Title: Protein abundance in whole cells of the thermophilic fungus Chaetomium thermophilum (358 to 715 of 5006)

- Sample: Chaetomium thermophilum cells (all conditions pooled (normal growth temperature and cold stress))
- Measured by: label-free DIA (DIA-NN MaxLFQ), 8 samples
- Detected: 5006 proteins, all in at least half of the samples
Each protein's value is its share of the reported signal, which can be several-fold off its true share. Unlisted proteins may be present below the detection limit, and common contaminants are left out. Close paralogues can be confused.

- CTHT_0031440 – C2H2-type domain-containing protein  0.05%
- CTHT_0069850 – Proteasome subunit alpha type  0.05%
- CTHT_0028130 – phosphoserine transaminase  0.05%
- CTHT_0047460 – argininosuccinate lyase  0.05%
- CTHT_0006880 – Orotidine 5'-phosphate decarboxylase  0.05%
- CTHT_0068400 – dihydroxy-acid dehydratase  0.05%
- AHP1 – Peroxiredoxin AHP1  0.05%
- CTHT_0034140 – Carnitine O-acetyltransferase, mitochondrial  0.05%
- CTHT_0060540 – Uncharacterized protein  0.049%
- CTHT_0062290 – Methyltransferase type 11 domain-containing protein  0.049%
- CTHT_0054370 – Eukaryotic translation initiation factor 2 subunit gamma  0.049%
- CTHT_0002740 – UDP-galactopyranose mutase-like protein  0.049%
- CTHT_0001700 – Putative GTP binding protein  0.049%
- CTHT_0036690 – Metalloendopeptidase-like protein  0.049%
- CTHT_0054940 – fumarate reductase (NADH)  0.049%
- CTHT_0021690 – Acetyl-CoA carboxylase-like protein  0.048%
- CTHT_0019780 – Uncharacterized protein  0.048%
- CTHT_0016670 – Ubiquitin-conjugating enzyme E2-16 kDa  0.048%
- CTHT_0054400 – ATPase inhibitor, mitochondrial  0.048%
- CTHT_0063010 – Glutamine synthetase  0.048%
- CTHT_0022480 – Probable Xaa-Pro aminopeptidase P  0.048%
- CTHT_0024870 – NAD-dependent epimerase/dehydratase domain-containing protein  0.048%
- CTHT_0016060 – GrpE protein homolog  0.047%
- CTHT_0065060 – Proteasome subunit beta  0.047%
- CTHT_0043740 – Hydroxymethylglutaryl-CoA synthase  0.047%
- CTHT_0046280 – AMP-activated protein kinase glycogen-binding domain-containing protein  0.047%
- CTHT_0030150 – Nuclear segregation protein (Bfr1)-like protein  0.047%
- CTHT_0026690 – methionine--tRNA ligase  0.047%
- CTHT_0072400 – Cytochrome c oxidase subunit 4, mitochondrial  0.047%
- CTHT_0027620 – RNA helicase  0.047%
- CTHT_0008710 – Acetolactate synthase small subunit-like protein  0.047%
- CTHT_0036120 – N-acetyltransferase-like protein  0.047%
- CTHT_0067780 – Aspartokinase  0.047%
- CTHT_0025730 – UV excision repair protein RAD23  0.046%
- CTHT_0052820 – Uncharacterized protein  0.046%
- CTHT_0031520 – Aspartate aminotransferase  0.046%
- CTHT_0044520 – homogentisate 1,2-dioxygenase  0.046%
- ADK1 – Adenylate kinase  0.046%
- CTHT_0010790 – Putative short-chain protein  0.045%
- CTHT_0024190 – Small COPII coat GTPase SAR1  0.045%
- CTHT_0002430 – T-complex protein 1 subunit gamma  0.045%
- CTHT_0047930 – Fumarate reductase  0.045%
- CTHT_0062470 – Tetratricopeptide SHNi-TPR domain-containing protein  0.045%
- CTHT_0027110 – E3 ubiquitin ligase complex SCF subunit  0.045%
- CTHT_0070450 – aspartyl aminopeptidase  0.045%
- CTHT_0054710 – Putative GTPase activating protein  0.045%
- CTHT_0065010 – Sec39 domain-containing protein  0.045%
- HCR1 – Eukaryotic translation initiation factor 3 subunit J  0.045%
- TIF32 – Eukaryotic translation initiation factor 3 subunit A  0.045%
- CTHT_0026930 – Eukaryotic translation initiation factor 3 subunit L  0.045%
- CTHT_0051270 – Initiation factor 2 beta-like protein  0.045%
- CTHT_0040340 – Glutamate carboxypeptidase-like protein  0.045%
- NIP1 – Eukaryotic translation initiation factor 3 subunit C  0.044%
- CTHT_0022720 – Putative heat shock protein  0.044%
- CTHT_0030170 – AMP-dependent synthetase/ligase domain-containing protein  0.044%
- CTHT_0073510 – Succinate-semialdehyde dehydrogenase  0.044%
- CTHT_0039930 – arginine--tRNA ligase  0.044%
- CTHT_0055410 – N-acetyltransferase-like protein  0.044%
- NUP133 – Nucleoporin NUP133  0.043%
- CTHT_0034810 – tRNA ligase  0.043%
- CTHT_0068110 – Importin N-terminal domain-containing protein  0.043%
- CTHT_0055530 – L-lactate dehydrogenase  0.043%
- CTHT_0012740 – ATP-dependent RNA helicase SUB2  0.043%
- CTHT_0048110 – peptidylprolyl isomerase  0.043%
- CTHT_0015710 – Actin interacting protein 3 C-terminal domain-containing protein  0.042%
- CTHT_0042260 – Mannose-1-phosphate guanyltransferase  0.042%
- CTHT_0053440 – NAD-dependent epimerase/dehydratase domain-containing protein  0.042%
- CTHT_0070940 – Ornithine aminotransferase  0.042%
- CTHT_0005770 – Protein arginine N-methyltransferase  0.042%
- CTHT_0053590 – Calnexin-like protein  0.042%
- CTHT_0003680 – COP9 signalosome complex subunit 4  0.042%
- CTHT_0032740 – Eukaryotic translation initiation factor 2 subunit alpha  0.042%
- BNA5 – Kynureninase  0.042%
- CTHT_0044600 – Putative regulator of chromosome condensation protein  0.042%
- CTHT_0059470 – Ubiquitin-like protein  0.041%
- CTHT_0024970 – phenylalanine--tRNA ligase  0.041%
- ALA1 – Alanine--tRNA ligase  0.041%
- CTHT_0052320 – Uncharacterized protein  0.041%
- CTHT_0037100 – Protein kinase C-like  0.041%
- CTHT_0039900 – Putative cytoplasm protein  0.041%
- MET3 – Sulfate adenylyltransferase  0.041%
- CTHT_0061230 – Putative GTP binding protein  0.041%
- CTHT_0047070 – Serine hydroxymethyltransferase  0.041%
- CTHT_0044440 – RNA recognition motif-containing protein  0.041%
- CTHT_0047130 – Uncharacterized protein  0.041%
- CTHT_0005670 – non-specific serine/threonine protein kinase  0.04%
- CTHT_0063520 – thioredoxin-dependent peroxiredoxin  0.04%
- CTHT_0011560 – Sorting nexin-3  0.04%
- CTHT_0002980 – Histone H3  0.04%
- CTHT_0044670 – Mitochondrial genome maintenance protein MGM101  0.04%
- TIF6 – Eukaryotic translation initiation factor 6  0.04%
- CTHT_0005850 – ATP synthase subunit 5, mitochondrial  0.04%
- CTHT_0053730 – Dihydroneopterin aldolase-like protein  0.04%
- CTHT_0026020 – SCA7 domain-containing protein  0.04%
- CTHT_0057970 – Succinate dehydrogenase [ubiquinone] flavoprotein subunit, mitochondrial  0.04%
- CTHT_0016370 – Aspartic-type endopeptidase-like protein  0.04%
- CTHT_0054850 – Succinate dehydrogenase [ubiquinone] iron-sulfur subunit, mitochondrial  0.04%
- CTHT_0012280 – Importin-95  0.039%
- CTHT_0020550 – Aminopeptidase  0.039%
- CTHT_0035890 – Bud site selection protein  0.039%
- CTHT_0061710 – Arsenite translocating ATPase-like protein  0.039%
- CTHT_0035470 – ribose-phosphate diphosphokinase  0.039%
- CTHT_0007350 – Isoleucine--tRNA ligase, cytoplasmic  0.039%
- TIF35 – Eukaryotic translation initiation factor 3 subunit G  0.039%
- CTHT_0071850 – G domain-containing protein  0.039%
- CTHT_0007960 – Protein PAL1  0.039%
- CTHT_0029890 – NADH-ubiquinone oxidoreductase-like protein  0.039%
- CTHT_0040640 – BHLH domain-containing protein  0.039%
- CTHT_0069570 – Translocon Sec61/SecY plug domain-containing protein  0.039%
- CTHT_0044080 – S-methyl-5'-thioadenosine phosphorylase  0.038%
- CTHT_0048920 – Importin N-terminal domain-containing protein  0.038%
- CTHT_0017570 – Uncharacterized protein  0.038%
- CTHT_0024670 – AB hydrolase-1 domain-containing protein  0.038%
- CTHT_0056130 – Putative lipid-binding protein  0.038%
- CTHT_0013430 – Probable endonuclease LCL3  0.038%
- CTHT_0022420 – Glutamate 5-kinase-like protein  0.038%
- CTHT_0028580 – Putative farnesyl pyrophosphate protein  0.038%
- CTHT_0025510 – K Homology domain-containing protein  0.038%
- CTHT_0023100 – Adenosine kinase  0.037%
- CTHT_0044390 – Phosphoenolpyruvate carboxykinase (ATP)  0.037%
- CTHT_0019120 – T-complex protein 1 subunit zeta  0.037%
- CTHT_0011900 – Uncharacterized protein  0.037%
- CTHT_0046380 – Serine/threonine-protein kinase TOR  0.037%
- CTHT_0054460 – T-complex protein 1 subunit delta  0.037%
- CTHT_0051990 – Eukaryotic translation initiation factor 3 subunit F  0.037%
- CTHT_0002400 – Exportin-1 C-terminal domain-containing protein  0.037%
- CTHT_0048800 – threonine--tRNA ligase  0.037%
- CTHT_0018780 – Uncharacterized protein  0.037%
- CTHT_0058350 – ATP synthase-like protein  0.036%
- CTHT_0043280 – Amidase domain-containing protein  0.036%
- CTHT_0051110 – Putative oxysterol binding protein  0.036%
- CTHT_0030070 – chitin synthase  0.036%
- CTHT_0029280 – Putative gamma-glutamylcyclotransferase  0.036%
- CTHT_0064500 – Importin beta-4 subunit-like protein  0.036%
- CTHT_0065740 – protein disulfide-isomerase  0.036%
- CTHT_0022500 – Small ribosomal subunit protein uS10m  0.036%
- CTHT_0006310 – Putative ribosome associated protein  0.036%
- CTHT_0042620 – Elongation factor 1-alpha  0.036%
- CTHT_0056650 – Chromatin modification-related protein EAF6  0.035%
- CTHT_0000220 – T-complex protein 1 subunit beta  0.035%
- CTHT_0020140 – Glutathione S-transferase-like protein  0.035%
- CTHT_0069560 – Putative ATP-binding cassette (ABC) transporter protein  0.035%
- CTHT_0065990 – Rab small monomeric GTPase-like protein  0.035%
- CTHT_0069360 – Serine/threonine-protein phosphatase  0.035%
- CTHT_0012800 – aldehyde dehydrogenase (NAD(+))  0.035%
- PIM1 – Lon protease homolog, mitochondrial  0.035%
- CTHT_0045540 – Beta-catenin-like protein 1 N-terminal domain-containing protein  0.035%
- CTHT_0058850 – Glucose-6-phosphate 1-epimerase  0.035%
- CTHT_0069950 – asparagine--tRNA ligase  0.035%
- CTHT_0044220 – T-complex protein 1 subunit epsilon  0.035%
- CTHT_0004500 – Uncharacterized protein  0.034%
- CTHT_0025970 – Uncharacterized protein  0.034%
- CTHT_0028030 – serine--tRNA ligase  0.034%
- CTHT_0024130 – NAD-independent histone deacetylase-like protein  0.034%
- CTHT_0027780 – Putative TATA binding protein interacting protein  0.034%
- CTHT_0055440 – Alpha-aminoadipate reductase  0.034%
- TIF34 – Eukaryotic translation initiation factor 3 subunit I  0.034%
- CTHT_0023800 – 3-isopropylmalate dehydrogenase  0.034%
- CTHT_0074170 – AAA+ ATPase domain-containing protein  0.033%
- CTHT_0007300 – DM2 domain-containing protein  0.033%
- CTHT_0052390 – Glutamate--cysteine ligase  0.033%
- CTHT_0022150 – Putative microtubule binding protein  0.033%
- CTHT_0049370 – Alcohol dehydrogenase-like protein  0.033%
- CTHT_0066810 – H/ACA ribonucleoprotein complex subunit 2  0.033%
- CTHT_0015480 – Chorismate synthase  0.033%
- CTHT_0061090 – cystathionine gamma-lyase  0.033%
- CTHT_0033330 – non-specific serine/threonine protein kinase  0.032%
- CTHT_0051400 – Multiprotein-bridging factor 1  0.032%
- CTHT_0002190 – Urease accessory protein ureG-like protein  0.032%
- CTHT_0060690 – Histidine biosynthesis trifunctional protein  0.032%
- CTHT_0066370 – Protein transport protein SEC23  0.032%
- CTHT_0058120 – Uncharacterized protein  0.032%
- CTHT_0063570 – Putative cell wall protein  0.032%
- CTHT_0011190 – Zn(2)-C6 fungal-type domain-containing protein  0.032%
- ADI1 – Acireductone dioxygenase  0.032%
- CTHT_0034390 – Uncharacterized protein  0.032%
- CTHT_0035620 – Kinase  0.032%
- CTHT_0045940 – Putative dynein light chain protein  0.032%
- CTHT_0017090 – Histone H1  0.032%
- CTHT_0048990 – UDP-glucose-glycoprotein glucosyltransferase-like protein  0.032%
- CTHT_0054340 – Eukaryotic translation initiation factor 3 subunit M  0.032%
- CTHT_0045270 – Fimbrin  0.031%
- CTHT_0073890 – Ketoreductase domain-containing protein  0.031%
- CTHT_0028980 – Translation initiation factor eIF2B subunit delta  0.031%
- CTHT_0012590 – Eukaryotic translation initiation factor 1A  0.031%
- CTHT_0019990 – Gamma-butyrobetaine hydroxylase-like protein  0.031%
- CTHT_0049900 – C2H2-type domain-containing protein  0.031%
- CTHT_0057790 – Histidine--tRNA ligase, mitochondrial  0.031%
- CTHT_0038000 – Homoserine o-acetyltransferase-like protein  0.031%
- CTHT_0003590 – Eukaryotic translation initiation factor 3 subunit D  0.031%
- CTHT_0072900 – Putative ubiquitin-protein  0.031%
- CTHT_0016150 – Calcium/calmodulin dependent protein kinase-like protein  0.031%
- CTHT_0031220 – Translation machinery-associated protein 20  0.031%
- CTHT_0068740 – Putative ABC transporter protein  0.031%
- CTHT_0019100 – Eukaryotic translation initiation factor 3 subunit K  0.031%
- CTHT_0029650 – Orotate phosphoribosyltransferase  0.03%
- CTHT_0031530 – N-terminal acetyltransferase-like protein  0.03%
- CTHT_0014820 – RNA 3'-terminal phosphate cyclase domain-containing protein  0.03%
- CTHT_0057770 – calcium/calmodulin-dependent protein kinase  0.03%
- CTHT_0052770 – type I protein arginine methyltransferase  0.03%
- INT6 – Eukaryotic translation initiation factor 3 subunit E  0.03%
- CTHT_0052410 – RNA helicase  0.03%
- CTHT_0052710 – non-specific serine/threonine protein kinase  0.03%
- CTHT_0062750 – Target of rapamycin complex subunit LST8  0.03%
- CTHT_0030930 – glutamine--tRNA ligase  0.03%
- CTHT_0071340 – C2H2-type domain-containing protein  0.03%
- CTHT_0041440 – Putative membrane bound hemoprotein  0.03%
- CTHT_0020290 – Ysc84 actin-binding domain-containing protein  0.03%
- CTHT_0043400 – NADH-ubiquinone oxidoreductase 30.4 kDa subunit-like protein  0.03%
- CTHT_0070220 – Putative transcriptional repressor protein  0.03%
- CTHT_0027950 – RNB domain-containing protein  0.03%
- CTHT_0003330 – Small nuclear ribonucleoprotein Sm D1  0.029%
- CTHT_0018870 – T-complex protein 1 subunit eta  0.029%
- CTHT_0057650 – Glucose-6-phosphate 1-dehydrogenase  0.029%
- CTHT_0065070 – ATP-dependent RNA helicase DED1  0.029%
- CTHT_0045450 – Anthranilate synthase component I-like protein  0.029%
- CTHT_0034100 – Aminotransferase-like protein  0.029%
- CTHT_0063130 – asparagine synthase (glutamine-hydrolyzing)  0.029%
- CTHT_0013650 – GTP-binding protein rho1-like protein  0.029%
- CTHT_0005960 – NADH-ubiquinone oxidoreductase 78 kDa subunit, mitochondrial  0.029%
- CTHT_0025400 – 6-phosphogluconolactonase  0.029%
- CTHT_0044890 – Oxidoreductase-like domain-containing protein  0.029%
- CTHT_0053830 – Phosphomannomutase  0.029%
- CTHT_0017030 – Putative ER to golgi transport protein  0.029%
- CTHT_0006480 – YAG7-like dimerisation domain-containing protein  0.028%
- CTHT_0044030 – Large ribosomal subunit protein bL33m  0.028%
- CTHT_0029840 – Eukaryotic translation initiation factor 5B  0.028%
- CTHT_0014530 – ATP-dependent 6-phosphofructokinase  0.028%
- CTHT_0005620 – Putative RNA annealing protein  0.028%
- CTHT_0062540 – Glutamine synthetase  0.028%
- CTHT_0034780 – 26S proteasome regulatory subunit 6A  0.028%
- CTHT_0072950 – Nucleolar protein 2  0.028%
- CTHT_0024950 – glutamate--tRNA ligase  0.028%
- CTHT_0061780 – Gamma-glutamyltransferase-like protein  0.028%
- CTHT_0003110 – uS12 prolyl 3,4-dihydroxylase  0.028%
- CTHT_0014980 – Phosphotransferase  0.028%
- CTHT_0062350 – Isocitrate lyase  0.028%
- CTHT_0003620 – non-specific serine/threonine protein kinase  0.028%
- CTHT_0044100 – Putative SCP160 protein  0.028%
- CTHT_0044750 – DUF833 domain-containing protein  0.028%
- CTHT_0024470 – Uncharacterized protein  0.028%
- CTHT_0025470 – 2'-phosphotransferase  0.028%
- CTHT_0063760 – Putative voltage-gated protein  0.028%
- CTHT_0050510 – Glc8 protein  0.027%
- CTHT_0064710 – 3-ketoacyl-CoA thiolase-like protein  0.027%
- CTHT_0047210 – CCHC-type domain-containing protein  0.027%
- CTHT_0059680 – ATP phosphoribosyltransferase  0.027%
- CTHT_0007940 – non-specific serine/threonine protein kinase  0.027%
- CTHT_0024590 – 1-(5-phosphoribosyl)-5-[(5-phosphoribosylamino)methylideneamino] imidazole-4-carboxamide isomerase  0.027%
- CTHT_0002020 – Threonine synthase  0.027%
- CTHT_0074520 – Peptidase C14 caspase domain-containing protein  0.027%
- CTHT_0028210 – Proteasome subunit alpha type  0.027%
- CTHT_0037020 – Thioredoxin  0.027%
- CTHT_0014660 – Probable aspartate--tRNA ligase, cytoplasmic  0.027%
- CTHT_0058830 – Nascent polypeptide-associated complex subunit alpha-like UBA domain-containing protein  0.027%
- CTHT_0017560 – Adenosine 5'-monophosphoramidase HNT1  0.027%
- CTHT_0061010 – Proliferating cell nuclear antigen  0.027%
- RLI1 – Translation initiation factor RLI1  0.027%
- CTHT_0071550 – MIF4G domain-containing protein  0.027%
- ENP2 – Ribosome biogenesis protein ENP2  0.027%
- CTHT_0055570 – histone deacetylase  0.027%
- CTHT_0061960 – Glycogen synthase kinase 3-like protein  0.027%
- CTHT_0039010 – Peroxisomal hydratase-dehydrogenase-epimerase  0.027%
- CTHT_0045900 – C-1-tetrahydrofolate synthase, cytoplasmic  0.027%
- MEF1 – Elongation factor G, mitochondrial  0.027%
- CTHT_0010800 – Isocitrate lyase  0.026%
- CTHT_0006400 – Uncharacterized protein  0.026%
- CTHT_0058610 – UDP-N-acetylglucosamine diphosphorylase  0.026%
- CTHT_0013790 – Uncharacterized protein  0.026%
- CTHT_0009210 – Methylenetetrahydrofolate dehydrogenase [NAD(+)]  0.026%
- CTHT_0027130 – Phenylalanine--tRNA ligase alpha subunit  0.026%
- CTHT_0065860 – Translocon-associated protein subunit alpha  0.026%
- CTHT_0064510 – Phosphoribosylaminoimidazole-succinocarboxamide synthase  0.026%
- CTHT_0062710 – Homoserine kinase  0.026%
- CTHT_0059300 – Proteasome subunit alpha type  0.026%
- CTHT_0071970 – Secreted protein  0.026%
- CTHT_0007760 – 5-methyltetrahydropteroyltriglutamate-homocysteine S-methyltransferase-like protein  0.026%
- CTHT_0041870 – Actin-related protein 2  0.026%
- CTHT_0003770 – Glutamine synthetase  0.026%
- CTHT_0047330 – NADH:flavin oxidoreductase/NADH oxidase N-terminal domain-containing protein  0.025%
- CTHT_0009460 – PWWP domain-containing protein  0.025%
- CTHT_0014020 – 26S proteasome regulatory subunit rpn5-like protein  0.025%
- CTHT_0001570 – Cinnamyl-alcohol dehydrogenase-like protein  0.025%
- CTHT_0043530 – 2-oxoisovalerate dehydrogenase subunit alpha  0.025%
- CTHT_0036130 – T-complex protein 1 subunit alpha  0.025%
- CTHT_0071140 – Putative polyadenylated RNA protein  0.025%
- CTHT_0043810 – Homoserine dehydrogenase  0.025%
- CTHT_0003090 – Ribulose-phosphate 3-epimerase  0.025%
- CTHT_0005220 – Zinc finger domain-containing protein  0.025%
- CTHT_0009430 – Translocation protein (Sec66)-like protein  0.025%
- CTHT_0069590 – Homoaconitase, mitochondrial  0.025%
- CTHT_0036890 – 3-hydroxyisobutyrate dehydrogenase  0.025%
- CTHT_0032960 – Putative golgi vesicle protein  0.025%
- CTHT_0056030 – Glycerol-3-phosphate dehydrogenase [NAD(+)]  0.025%
- CTHT_0000800 – Endoplasmic reticulum lectin  0.025%
- CTHT_0004420 – Acetyl-coenzyme A synthetase  0.025%
- CTHT_0032220 – Uncharacterized protein  0.025%
- CTHT_0042460 – Fructose-1,6-bisphosphatase  0.025%
- CTHT_0035420 – PWI domain-containing protein  0.025%
- CTHT_0036910 – Rho GDP-dissociation inhibitor-like protein  0.024%
- CTHT_0054620 – Endoplasmic reticulum-Golgi intermediate compartment protein  0.024%
- CTHT_0054190 – Proteasome subunit beta  0.024%
- CTHT_0059310 – DNA polymerase V-like protein  0.024%
- CTHT_0071030 – Uncharacterized protein  0.024%
- CTHT_0061770 – GST N-terminal domain-containing protein  0.024%
- CTHT_0011710 – Importin N-terminal domain-containing protein  0.024%
- CTHT_0028000 – uracil phosphoribosyltransferase  0.024%
- CTHT_0027650 – Succinate dehydrogenase cytochrome-like protein  0.024%
- CTHT_0052240 – Calcium-dependent cysteine-type endopeptidase-like protein  0.024%
- CTHT_0041780 – Putative proteasome activator protein  0.024%
- CTHT_0021400 – Putative thiamin pyrophosphate binding protein  0.024%
- CTHT_0019520 – nitric oxide dioxygenase  0.024%
- CTHT_0033420 – isopentenyl-diphosphate Delta-isomerase  0.024%
- CTHT_0061810 – Vacuolar protein sorting-associated protein 1  0.024%
- CTHT_0011210 – Glutathione S-transferase-like protein  0.024%
- CTHT_0026330 – Coatomer subunit delta  0.024%
- CTHT_0028160 – Serine/threonine-protein phosphatase  0.024%
- CTHT_0053660 – Uroporphyrinogen decarboxylase  0.024%
- CTHT_0067980 – rRNA 2'-O-methyltransferase fibrillarin  0.024%
- CTHT_0063970 – Mannose-1-phosphate guanyltransferase  0.024%
- CTHT_0031900 – NAD(P)-binding domain-containing protein  0.024%
- CTHT_0007080 – Ribonucleoside-diphosphate reductase  0.024%
- CTHT_0041350 – BSD domain-containing protein  0.023%
- CTHT_0038440 – Inositol-1-monophosphatase  0.023%
- CTHT_0048140 – Threonine dehydratase  0.023%
- POM33 – Nucleoporin POM33  0.023%
- CTHT_0058720 – adenine phosphoribosyltransferase  0.023%
- CTHT_0065250 – Mmc1 C-terminal domain-containing protein  0.023%
- CTHT_0043350 – Sulfite reductase [NADPH] flavoprotein component-like protein  0.023%
- CTHT_0060780 – Nuclear movement protein nudC  0.023%
- CTHT_0007690 – 26S proteasome regulatory subunit 8 homolog  0.023%
- CTHT_0005460 – Post-SET domain-containing protein  0.023%
- BNA1 – 3-hydroxyanthranilate 3,4-dioxygenase  0.023%
- CTHT_0000390 – CTP synthase  0.023%
- CTHT_0036090 – FAD-binding domain-containing protein  0.023%
- CTHT_0058240 – Dynein light chain  0.023%
- CTHT_0013320 – methylcrotonoyl-CoA carboxylase  0.023%
- CTHT_0009900 – ethanolamine kinase  0.023%
- CTHT_0039450 – Sulfite reductase [NADPH] subunit beta  0.023%
- CTHT_0035900 – Reductase-like protein  0.023%
- CTHT_0048050 – Thiosulfate sulfurtransferase-like protein  0.023%
- CTHT_0054900 – 116 kDa u5 small nuclear ribonucleoprotein component-like protein  0.022%
- CTHT_0055090 – Thioredoxin-like fold domain-containing protein  0.022%
- CTHT_0002060 – Putative autophagy protein  0.022%
- CTHT_0005900 – PCI domain-containing protein  0.022%
- CTHT_0067500 – Serine/threonine-protein phosphatase  0.022%
- NUP145 – Nucleoporin NUP145  0.022%
- CTHT_0066510 – Imidazoleglycerol-phosphate dehydratase  0.022%
- CTHT_0056150 – Uncharacterized protein  0.022%
- CTHT_0035880 – Histone transcription regulator 3 homolog  0.022%
- CTHT_0012100 – Coatomer subunit gamma  0.022%
- CTHT_0063100 – Methionine aminopeptidase 2  0.022%
- CTHT_0029600 – Proteasome alpha-type subunits domain-containing protein  0.022%
- CTHT_0039780 – Hydrolase-like protein  0.022%
- CTHT_0042730 – Electron transfer flavoprotein-ubiquinone oxidoreductase  0.022%
- CTHT_0004720 – Uncharacterized protein  0.022%
- CTHT_0059440 – dynamin GTPase  0.022%
- CTHT_0010280 – Ribosomal protein L9 domain-containing protein  0.022%